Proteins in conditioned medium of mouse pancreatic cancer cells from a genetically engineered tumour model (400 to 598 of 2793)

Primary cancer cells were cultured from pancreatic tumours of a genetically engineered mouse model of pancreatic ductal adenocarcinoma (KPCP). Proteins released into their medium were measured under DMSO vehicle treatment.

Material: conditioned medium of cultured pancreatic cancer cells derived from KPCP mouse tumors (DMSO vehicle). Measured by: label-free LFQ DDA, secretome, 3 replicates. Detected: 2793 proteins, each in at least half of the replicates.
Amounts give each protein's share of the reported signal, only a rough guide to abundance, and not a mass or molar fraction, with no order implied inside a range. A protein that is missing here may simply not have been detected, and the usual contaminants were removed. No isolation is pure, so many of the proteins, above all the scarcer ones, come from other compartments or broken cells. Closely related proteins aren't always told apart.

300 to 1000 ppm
gene	protein
Adsl	Adenylosuccinate lyase
Ap2b1	AP-2 complex subunit beta
Api5	Apoptosis inhibitor 5
Arpc4	Actin-related protein 2/3 complex subunit 4
B4galt1	Beta-1,4-galactosyltransferase 1
Cad	Multifunctional protein CAD
Capza2	F-actin-capping protein subunit alpha-2
Cars1	Cysteine--tRNA ligase, cytoplasmic
Casp3	Caspase-3
Cbx3	Chromobox protein homolog 3
Cdh13	Cadherin-13
Col4a2	Collagen alpha-2(IV) chain
Cops4	COP9 signalosome complex subunit 4
Coro1c	Coronin-1C
Cotl1	Coactosin-like protein
Csrp1	Cysteine and glycine-rich protein 1
Ctbs	Di-N-acetylchitobiase
Ctnna1	Catenin alpha-1
Ctnnb1	Catenin beta-1
Ctsd	Cathepsin D
Cxcl16	C-X-C motif chemokine 16
Eif4g1	Eukaryotic translation initiation factor 4 gamma 1
Elob	Elongin-B
Etf1	Eukaryotic peptide chain release factor subunit 1
G3bp1	Ras GTPase-activating protein-binding protein 1
Galns	N-acetylgalactosamine-6-sulfatase
Gbp2	Guanylate-binding protein 2
Gcnt1	Beta-1,3-galactosyl-O-glycosyl-glycoprotein beta-1,6-N-acetylglucosaminyltransferase
Gdi1	Rab GDP dissociation inhibitor alpha
Gstm1	Glutathione S-transferase Mu 1
Hk1	Hexokinase-1
Hnrnpc	Heterogeneous nuclear ribonucleoproteins C1/C2
Hnrnpl	Heterogeneous nuclear ribonucleoprotein L
Hspa1l	Heat shock 70 kDa protein 1-like
Iars1	Isoleucine--tRNA ligase, cytoplasmic
Impa1	Inositol monophosphatase 1
Ipo9	Importin-9
Man2b1	Lysosomal alpha-mannosidase
Map4	Microtubule-associated protein 4
Mapk1	Mitogen-activated protein kinase 1
Mmp13	Collagenase 3
Otub1	Ubiquitin thioesterase OTUB1
Pafah1b1	Platelet-activating factor acetylhydrolase IB subunit beta
Paics	Bifunctional phosphoribosylaminoimidazole carboxylase/phosphoribosylaminoimidazole succinocarboxamide synthetase
Park7	Parkinson disease protein 7 homolog
Pcbd1	Pterin-4-alpha-carbinolamine dehydratase
Pcbp1	Poly(rC)-binding protein 1
Pdgfc	Platelet-derived growth factor C
Pdlim1	PDZ and LIM domain protein 1
Pola1	DNA polymerase alpha catalytic subunit
Procr	Endothelial protein C receptor
Psmb4	Proteasome subunit beta type-4
Psmb6	Proteasome subunit beta type-6
Psmd11	26S proteasome non-ATPase regulatory subunit 11
Psph	Phosphoserine phosphatase
Ptges3	Prostaglandin E synthase 3
Ptms	Parathymosin
Rbmxl1	RNA binding motif protein, X-linked-like-1
Rps3	Small ribosomal subunit protein uS3
Rrbp1	Ribosome-binding protein 1
Sec23b	Protein transport protein Sec23B
Septin7	Septin-7
Serpinb6	Serpin B6
Sf3b3	Splicing factor 3B subunit 3
Sh3bgrl	Adapter Sh3bgrl
Snd1	Staphylococcal nuclease domain-containing protein 1
Syncrip	Heterogeneous nuclear ribonucleoprotein Q
Taldo1	Transaldolase
Tfrc	Transferrin receptor protein 1
Tgfb1	Transforming growth factor beta-1 proprotein
Tjp1	Tight junction protein 1
Tor3a	Torsin-3A
Tpr	Nucleoprotein TPR
Try10	trypsin
Tsn	Translin
Txnl1	Thioredoxin-like protein 1
Uchl3	Ubiquitin carboxyl-terminal hydrolase isozyme L3

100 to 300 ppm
gene name	protein name
Acat2	Acetyl-CoA acetyltransferase, cytosolic
Acot7	Cytosolic acyl coenzyme A thioester hydrolase
Ahsa1	Activator of 90 kDa heat shock protein ATPase homolog 1
Alyref	THO complex subunit 4
Angptl4	Angiopoietin-related protein 4
Ap2a2	AP-2 complex subunit alpha-2
Arcn1	Coatomer subunit delta
Asl	Argininosuccinate lyase
Atox1	Copper transport protein ATOX1
Atp6v1a	V-type proton ATPase catalytic subunit A
Banf1	Barrier-to-autointegration factor
Bpnt1	3'(2'),5'-bisphosphate nucleotidase 1
Capn2	Calpain-2 catalytic subunit
Caprin1	Caprin-1
Ccbe1	Collagen and calcium-binding EGF domain-containing protein 1
Cct4	T-complex protein 1 subunit delta
Cdc37	Hsp90 co-chaperone Cdc37
Cdh6	Cadherin-6
Cdv3	Protein CDV3
Clic4	Chloride intracellular channel protein 4
Col4a1	Collagen alpha-1(IV) chain
Col5a1	Collagen alpha-1(V) chain
Cops2	COP9 signalosome complex subunit 2
Coro1b	Coronin-1B
Crk	Adapter molecule crk
Cxadr	Coxsackievirus and adenovirus receptor homolog
Dars1	Aspartate--tRNA ligase, cytoplasmic
Dhx15	ATP-dependent RNA helicase DHX15
Dpysl3	Dihydropyrimidinase-related protein 3
Efna1	Ephrin-A1
Eftud2	116 kDa U5 small nuclear ribonucleoprotein component
Eif2a	Eukaryotic translation initiation factor 2A
Eif3d	Eukaryotic translation initiation factor 3 subunit D
Eif3e	Eukaryotic translation initiation factor 3 subunit E
Eif3h	Eukaryotic translation initiation factor 3 subunit H
Eif3i	Eukaryotic translation initiation factor 3 subunit I
Eif6	Eukaryotic translation initiation factor 6
Enpp2	Autotaxin
Erap1	Endoplasmic reticulum aminopeptidase 1
Fabp5	Fatty acid-binding protein 5
Fkbp1a	Peptidyl-prolyl cis-trans isomerase FKBP1A
G6pdx	Glucose-6-phosphate 1-dehydrogenase X
Galnt2	Polypeptide N-acetylgalactosaminyltransferase 2
Gbp3	Guanylate-binding protein 3
Gcnt2	Glucosaminyl (N-acetyl) transferase 2 (I blood group)
Ggh	Gamma-glutamyl hydrolase
Glod4	Glyoxalase domain-containing protein 4
Gmps	GMP synthase [glutamine-hydrolyzing]
Gsn	Gelsolin
H1-2	Histone H1.2
Hadh	Hydroxyacyl-coenzyme A dehydrogenase, mitochondrial
Hnrnph1	Heterogeneous nuclear ribonucleoprotein H
Hyou1	Hypoxia up-regulated protein 1
Ide	Insulin-degrading enzyme
Ifi204	Interferon-activable protein 204
Igf2r	Cation-independent mannose-6-phosphate receptor
Lamb3	Laminin subunit beta-3
Lap3	Cytosol aminopeptidase
Loxl2	Lysyl oxidase homolog 2
Loxl3	Lysyl oxidase homolog 3
Lrp1	Prolow-density lipoprotein receptor-related protein 1
Lrrc59	Leucine-rich repeat-containing protein 59
Magohb/Magoh	Protein mago nashi homolog 2
Man1a1	Mannosyl-oligosaccharide 1,2-alpha-mannosidase IA
Man2a1	Alpha-mannosidase 2
Manba	Beta-mannosidase
Map1b	Microtubule-associated protein 1B
Mapre1	Microtubule-associated protein RP/EB family member 1
Mcm2	DNA replication licensing factor MCM2
Mcm6	DNA replication licensing factor MCM6
Met	Hepatocyte growth factor receptor
Mfge8	Lactadherin
Mgat5	Alpha-1,6-mannosylglycoprotein 6-beta-N-acetylglucosaminyltransferase A
Mmp2	72 kDa type IV collagenase
Mmp3	Stromelysin-1
Mtpn	Myotrophin
Naa15	N-alpha-acetyltransferase 15, NatA auxiliary subunit
Naa25	N-alpha-acetyltransferase 25, NatB auxiliary subunit
Npc2	NPC intracellular cholesterol transporter 2
Nsfl1c	NSFL1 cofactor p47
Nudc	Nuclear migration protein nudC
Pcbp2	Poly(rC)-binding protein 2
Pcmt1	Protein-L-isoaspartate(D-aspartate) O-methyltransferase
Pdia6	Protein disulfide-isomerase A6
Pdlim5	PDZ and LIM domain protein 5
Pitpna	Phosphatidylinositol transfer protein alpha isoform
Pla2g7	Platelet-activating factor acetylhydrolase
Ppp2cb	Serine/threonine-protein phosphatase 2A catalytic subunit beta isoform
Ppp2r2a	Serine/threonine-protein phosphatase 2A 55 kDa regulatory subunit B alpha isoform
Psmb3	Proteasome subunit beta type-3
Psmd1	26S proteasome non-ATPase regulatory subunit 1
Psmd13	26S proteasome non-ATPase regulatory subunit 13
Psmd3	26S proteasome non-ATPase regulatory subunit 3
Psmd5	26S proteasome non-ATPase regulatory subunit 5
Rac1/Rac3	Ras-related C3 botulinum toxin substrate 1
Rad23b	UV excision repair protein RAD23 homolog B
Rangap1	Ran GTPase-activating protein 1
Rcc2	Protein RCC2
Rplp1	Large ribosomal subunit protein P1
Rps28	Small ribosomal subunit protein eS28
S100a10	Protein S100-A10
Septin11	Septin-11
Sf3a1	Splicing factor 3A subunit 1
Sf3b1	Splicing factor 3B subunit 1
Slc39a10	Zinc transporter ZIP10
Ssrp1	FACT complex subunit SSRP1
Supt16h	FACT complex subunit SPT16
Tcea1	Transcription elongation factor A protein 1
Tnc	Tenascin
Tnpo1	Transportin-1
Tpm3-rs7	Tropomyosin 3, related sequence 7
Tpp2	Tripeptidyl-peptidase 2
Tuba1c	Tubulin alpha-1C chain
Twf1	Twinfilin-1
Twsg1	Twisted gastrulation protein homolog 1
U2af2	Splicing factor U2AF 65 kDa subunit
Ube2d3	Ubiquitin-conjugating enzyme E2 D3
Usp14	Ubiquitin carboxyl-terminal hydrolase 14
Usp5	Ubiquitin carboxyl-terminal hydrolase 5
Vat1	Synaptic vesicle membrane protein VAT-1 homolog
Vps26a	Vacuolar protein sorting-associated protein 26A
Xpnpep1	Xaa-Pro aminopeptidase 1